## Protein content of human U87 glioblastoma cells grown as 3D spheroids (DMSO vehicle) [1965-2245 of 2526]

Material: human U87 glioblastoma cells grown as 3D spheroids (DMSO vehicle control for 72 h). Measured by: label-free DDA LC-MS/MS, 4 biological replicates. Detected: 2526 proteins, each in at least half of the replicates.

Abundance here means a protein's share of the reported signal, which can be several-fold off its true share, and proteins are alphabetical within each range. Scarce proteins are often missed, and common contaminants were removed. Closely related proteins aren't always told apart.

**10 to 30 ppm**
Gene	Name
CBR1	Carbonyl reductase [NADPH] 1
DIAPH2	Protein diaphanous homolog 2
DNAJC25	DnaJ homolog subfamily C member 25
MINK1	Misshapen-like kinase 1
NDUFA6	NADH dehydrogenase [ubiquinone] 1 alpha subcomplex subunit 6
PSMC2	26S proteasome regulatory subunit 7
SFSWAP	Splicing factor, suppressor of white-apricot homolog
SLC15A4	Solute carrier family 15 member 4
SSR1	Translocon-associated protein subunit alpha

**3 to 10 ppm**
Gene	Protein
AAAS	Aladin
ABCB8	Mitochondrial potassium channel ATP-binding subunit
ABHD14B	Putative protein-lysine deacylase ABHD14B
ACOT9	Acyl-coenzyme A thioesterase 9, mitochondrial
ADAM9	Disintegrin and metalloproteinase domain-containing protein 9
ADK	Adenosine kinase
AK2	Adenylate kinase 2, mitochondrial
AKR1B15	Aldo-keto reductase family 1 member B15
ALCAM	CD166 antigen
ALDH1B1	Aldehyde dehydrogenase X, mitochondrial
ALDOC	Fructose-bisphosphate aldolase C
ANXA3	Annexin A3
AQR	RNA helicase aquarius
ARF6	ADP-ribosylation factor 6
ARFGAP2	ADP-ribosylation factor GTPase-activating protein 2
ARL1	ADP-ribosylation factor-like protein 1
ATP2C1	Calcium-transporting ATPase type 2C member 1
ATP5PD	ATP synthase peripheral stalk subunit d, mitochondrial
ATP5PO	ATP synthase peripheral stalk subunit OSCP, mitochondrial
B4GALT1	Beta-1,4-galactosyltransferase 1
BCAT2	Branched-chain-amino-acid aminotransferase, mitochondrial
BCCIP	BRCA2 and CDKN1A-interacting protein
BMP1	Bone morphogenetic protein 1
BZW2	eIF5-mimic protein 1
C4BPA	C4b-binding protein alpha chain
CAMK1	Calcium/calmodulin-dependent protein kinase type 1
CCDC6	Coiled-coil domain-containing protein 6
CCNT2	Cyclin-T2
CD99	CD99 antigen
CDC123	Translation initiation factor eIF2 assembly protein
CHD2	Chromodomain-helicase-DNA-binding protein 2
CHMP4B	Charged multivesicular body protein 4b
CHMP7	Charged multivesicular body protein 7
CHTOP	Chromatin target of PRMT1 protein
CISD2	CDGSH iron-sulfur domain-containing protein 2
CMSS1	Protein CMSS1
CNOT1	CCR4-NOT transcription complex subunit 1
CRYZ	Quinone oxidoreductase
CSTB	Cystatin-B
CTCF	Transcriptional repressor CTCF
CTTN	Src substrate cortactin
CUL4A	Cullin-4A
CYLD	Ubiquitin carboxyl-terminal hydrolase CYLD
DAD1	Dolichyl-diphosphooligosaccharide--protein glycosyltransferase subunit DAD1
DBT	Lipoamide acyltransferase component of branched-chain alpha-keto acid dehydrogenase complex, mitochondrial
DCAKD	Dephospho-CoA kinase domain-containing protein
DDT	D-dopachrome decarboxylase
DDX19B	ATP-dependent RNA helicase DDX19B
DDX27	Probable ATP-dependent RNA helicase DDX27
DDX42	ATP-dependent RNA helicase DDX42
DHX16	Pre-mRNA-splicing factor ATP-dependent RNA helicase DHX16
DHX29	ATP-dependent RNA helicase DHX29
DIDO1	Death-inducer obliterator 1
DIS3L2	DIS3-like exonuclease 2
DNAAF5	Dynein axonemal assembly factor 5
DNAJB1	DnaJ homolog subfamily B member 1
DNAJC3	DnaJ homolog subfamily C member 3
DNAJC9	DnaJ homolog subfamily C member 9
DNPH1	5-hydroxymethyl-dUMP N-hydrolase
DPY30	Protein dpy-30 homolog
DYM	Dymeclin
DYNC1I2	Cytoplasmic dynein 1 intermediate chain 2
ECI2	Enoyl-CoA delta isomerase 2
EIF2B2	Translation initiation factor eIF2B subunit beta
EIF2B3	Translation initiation factor eIF2B subunit gamma
EIF4E2	Eukaryotic translation initiation factor 4E type 2
EIF4H	Eukaryotic translation initiation factor 4H
EPB41	Protein 4.1
ERCC2	General transcription and DNA repair factor IIH helicase subunit XPD
EXOSC4	Exosome complex component RRP41
FABP5	Fatty acid-binding protein 5
FAM3C	Protein FAM3C
FAM98A	Protein FAM98A
FAR1	Fatty acyl-CoA reductase 1
FKBP10	Peptidyl-prolyl cis-trans isomerase FKBP10
FKBP5	Peptidyl-prolyl cis-trans isomerase FKBP5
FKBP9	Peptidyl-prolyl cis-trans isomerase FKBP9
FRG1	Protein FRG1
FRK	Tyrosine-protein kinase FRK
FXR2	RNA-binding protein FXR2
G3BP1	Ras GTPase-activating protein-binding protein 1
GABARAPL1	Gamma-aminobutyric acid receptor-associated protein-like 1
GALNT10	Polypeptide N-acetylgalactosaminyltransferase 10
GAR1	H/ACA ribonucleoprotein complex subunit 1
GBA1	Lysosomal acid glucosylceramidase
GGCT	Gamma-glutamylcyclotransferase
GNAQ	Guanine nucleotide-binding protein G(q) subunit alpha
GNG5	Guanine nucleotide-binding protein G(I)/G(S)/G(O) subunit gamma-5
GPAT3	Glycerol-3-phosphate acyltransferase 3
GRSF1	G-rich sequence factor 1
GSDMA	Gasdermin-A
GSTM2	Glutathione S-transferase Mu 2
GSTZ1	Maleylacetoacetate isomerase
GTF2I	General transcription factor II-I
GTF3C4	General transcription factor 3C polypeptide 4
H1-1	Histone H1.1
HDGF	Hepatoma-derived growth factor
HIP1	Huntingtin-interacting protein 1
HLA-B	HLA class I histocompatibility antigen, B alpha chain
HMGN2	Non-histone chromosomal protein HMG-17
HNRNPDL	Heterogeneous nuclear ribonucleoprotein D-like
HNRNPLL	Heterogeneous nuclear ribonucleoprotein L-like
HPRT1	Hypoxanthine-guanine phosphoribosyltransferase
IDH3G	Isocitrate dehydrogenase [NAD] subunit gamma, mitochondrial
IGF2R	Cation-independent mannose-6-phosphate receptor
ILK	Scaffold protein ILK
IMPA2	Inositol monophosphatase 2
INPPL1	Phosphatidylinositol 3,4,5-trisphosphate 5-phosphatase 2
INTS10	Integrator complex subunit 10
ITPA	Inosine triphosphate pyrophosphatase
ITPR2	Inositol 1,4,5-trisphosphate-gated calcium channel ITPR2
JPT2	Jupiter microtubule associated homolog 2
KCTD12	BTB/POZ domain-containing protein KCTD12
KRR1	KRR1 small subunit processome component homolog
KRT18	Keratin, type I cytoskeletal 18
LAP3	Cytosol aminopeptidase
LMO7	LIM domain only protein 7
LNPEP	Leucyl-cystinyl aminopeptidase
LSM3	U6 snRNA-associated Sm-like protein LSm3
LYAR	Cell growth-regulating nucleolar protein
M6PR	Cation-dependent mannose-6-phosphate receptor
MACROH2A2	Core histone macro-H2A.2
MAD2L1	Mitotic spindle assembly checkpoint protein MAD2A
MAK16	Protein MAK16 homolog
MAP7D1	MAP7 domain-containing protein 1
MAPKAPK2	MAP kinase-activated protein kinase 2
MAPRE1	Microtubule-associated protein RP/EB family member 1
MBOAT2	Membrane-bound glycerophospholipid O-acyltransferase 2
MCAM	Cell surface glycoprotein MUC18
MISP	Mitotic interactor and substrate of PLK1
MMP3	Stromelysin-1
MOB2	MOB kinase activator 2
MRPL48	Large ribosomal subunit protein mL48
MSH2	DNA mismatch repair protein Msh2
MTA2	Metastasis-associated protein MTA2
MVK	Mevalonate kinase
NAE1	NEDD8-activating enzyme E1 regulatory subunit
NCKIPSD	NCK-interacting protein with SH3 domain
NCOA5	Nuclear receptor coactivator 5
NDUFA4	Cytochrome c oxidase subunit NDUFA4
NDUFA9	NADH dehydrogenase [ubiquinone] 1 alpha subcomplex subunit 9, mitochondrial
NDUFS6	NADH dehydrogenase [ubiquinone] iron-sulfur protein 6, mitochondrial
NDUFS7	NADH dehydrogenase [ubiquinone] iron-sulfur protein 7, mitochondrial
NELFE	Negative elongation factor E
NF1	Neurofibromin
NFIC	Nuclear factor 1 C-type
NOLC1	Nucleolar and coiled-body phosphoprotein 1
NOMO1	BOS complex subunit NOMO1
NRAS	GTPase NRas
NRP2	Neuropilin-2
NSA2	Ribosome biogenesis protein NSA2 homolog
NUDCD1	NudC domain-containing protein 1
ORC5	Origin recognition complex subunit 5
OSBP	Oxysterol-binding protein 1
OSBPL8	Oxysterol-binding protein-related protein 8
P3H4	Endoplasmic reticulum protein SC65
PABPC1	Polyadenylate-binding protein 1
PEDS1	Plasmanylethanolamine desaturase 1
PEX3	Peroxisomal biogenesis factor 3
PFDN6	Prefoldin subunit 6
PFN1	Profilin-1
PIK3C3	Phosphatidylinositol 3-kinase catalytic subunit type 3
PITPNA	Phosphatidylinositol transfer protein alpha isoform
PITRM1	Presequence protease, mitochondrial
PLD1	Phospholipase D1
PLD3	5'-3' exonuclease PLD3
PLSCR3	Phospholipid scramblase 3
PMM2	Phosphomannomutase 2
PNN	Pinin
PNPO	Pyridoxine-5'-phosphate oxidase
POLR2H	DNA-directed RNA polymerases I, II, and III subunit RPABC3
PON2	Serum paraoxonase/arylesterase 2
POP4	Ribonuclease P protein subunit p29
POTEF	POTE ankyrin domain family member F
PPP1R2	Protein phosphatase inhibitor 2
PPP1R7	Protein phosphatase 1 regulatory subunit 7
PPP4R3A	Serine/threonine-protein phosphatase 4 regulatory subunit 3A
PSIP1	PC4 and SFRS1-interacting protein
PSMA2	Proteasome subunit alpha type-2
PSMC5	26S proteasome regulatory subunit 8
PSMC6	26S proteasome regulatory subunit 10B
PTPN14	Tyrosine-protein phosphatase non-receptor type 14
PUS1	Pseudouridylate synthase 1 homolog
QKI	KH domain-containing RNA-binding protein QKI
RAB22A	Ras-related protein Rab-22A
RAB5B	Ras-related protein Rab-5B
RAB8B	Ras-related protein Rab-8B
RABGGTA	Geranylgeranyl transferase type-2 subunit alpha
RAC2	Ras-related C3 botulinum toxin substrate 2
RANBP3	Ran-binding protein 3
RBM26	RNA-binding protein 26
RCC2	Protein RCC2
RFC4	Replication factor C subunit 4
RHOT2	Mitochondrial Rho GTPase 2
RP2	Protein XRP2
RPL26L1	Ribosomal protein uL24-like
RPLP2	Large ribosomal subunit protein P2
RPS6KA1	Ribosomal protein S6 kinase alpha-1
S100A4	Protein S100-A4
SDAD1	Protein SDA1 homolog
SDHB	Succinate dehydrogenase [ubiquinone] iron-sulfur subunit, mitochondrial
SEC16A	Protein transport protein Sec16A
SERPINE1	Plasminogen activator inhibitor 1
SERPINH1	Serpin H1
SF3A1	Splicing factor 3A subunit 1
SF3B2	Splicing factor 3B subunit 2
SHROOM1	Protein Shroom1
SLC16A7	Monocarboxylate transporter 2
SLC25A12	Electrogenic aspartate/glutamate antiporter SLC25A12, mitochondrial
SLC27A2	Long-chain fatty acid transport protein 2
SLC35F6	Solute carrier family 35 member F6
SLC38A1	Sodium-coupled neutral amino acid symporter 1
SLC39A9	Zinc transporter ZIP9
SLC7A11	Cystine/glutamate transporter
SMAP	Small acidic protein
SMARCA4	SWI/SNF-related matrix-associated actin-dependent regulator of chromatin subfamily A member 4
SNRNP27	U4/U6.U5 small nuclear ribonucleoprotein 27 kDa protein
SNX27	Sorting nexin-27
SNX3	Sorting nexin-3
SNX4	Sorting nexin-4
SOAT1	Sterol O-acyltransferase 1
SPTB	Spectrin beta chain, erythrocytic
SQSTM1	Sequestosome-1
SRSF9	Serine/arginine-rich splicing factor 9
SSBP1	Single-stranded DNA-binding protein, mitochondrial
STAG1	Cohesin subunit SA-1
STAT2	Signal transducer and activator of transcription 2
SUPT6H	Transcription elongation factor SPT6
SURF6	Surfeit locus protein 6
SYMPK	Symplekin
TARDBP	TAR DNA-binding protein 43
TBC1D8B	TBC1 domain family member 8B
TBCB	Tubulin-folding cofactor B
TCOF1	Treacle protein
TELO2	Telomere length regulation protein TEL2 homolog
TIAL1	Nucleolysin TIAR
TMEM11	Transmembrane protein 11, mitochondrial
TMEM167A	Protein kish-A
TMEM168	Transmembrane protein 168
TMSB4X	Thymosin beta-4
TOR1AIP2	Torsin-1A-interacting protein 2
TRAPPC9	Trafficking protein particle complex subunit 9
TRIP10	Cdc42-interacting protein 4
TRIP12	E3 ubiquitin-protein ligase TRIP12
TRIP13	Pachytene checkpoint protein 2 homolog
TRIR	Telomerase RNA component interacting RNase
TRMT10C	tRNA methyltransferase 10 homolog C
TSR1	Pre-rRNA-processing protein TSR1 homolog
TTI1	TELO2-interacting protein 1 homolog
U2SURP	U2 snRNP-associated SURP motif-containing protein
UBAP2L	Ubiquitin-associated protein 2-like
UBE2E2	Ubiquitin-conjugating enzyme E2 E2
UFD1	Ubiquitin recognition factor in ER-associated degradation protein 1
UFM1	Ubiquitin-fold modifier 1
UNC45A	Protein unc-45 homolog A
UQCR10	Cytochrome b-c1 complex subunit 9
UQCRB	Cytochrome b-c1 complex subunit 7
VKORC1L1	Vitamin K epoxide reductase complex subunit 1-like protein 1
VPS26B	Vacuolar protein sorting-associated protein 26B
VPS35L	VPS35 endosomal protein-sorting factor-like
VPS8	Vacuolar protein sorting-associated protein 8 homolog
WDR18	WD repeat-containing protein 18
WDR36	WD repeat-containing protein 36
WDR43	WD repeat-containing protein 43
XPC	DNA repair protein complementing XP-C cells
XPNPEP3	Xaa-Pro aminopeptidase 3
XRCC4	DNA repair protein XRCC4
XRN1	5'-3' exoribonuclease 1
YIF1A	Protein YIF1A
ZC3H7B	Zinc finger CCCH domain-containing protein 7B
ZNF207	BUB3-interacting and GLEBS motif-containing protein ZNF207
ZZEF1	Zinc finger ZZ-type and EF-hand domain-containing protein 1